**Cricetulus griseus I79_025856 (SWI/SNF-related matrix-associated actin-dependent regulator chromatin subfamily E member 1)**

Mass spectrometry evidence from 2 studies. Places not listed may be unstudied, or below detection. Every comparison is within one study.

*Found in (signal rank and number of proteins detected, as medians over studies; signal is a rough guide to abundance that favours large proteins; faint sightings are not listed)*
- CHO-K1 cells	#1600 of 5000 (2 studies, 1000 to 2200)
- CHO-K1GS cells	#2800 of 4700 (1 study)

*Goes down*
- non-antibody-producing CHO-K1GS cells grown in shake-flask culture; stationary phase (168 h) vs exponential growth phase (96 h): 1.6x (n=4)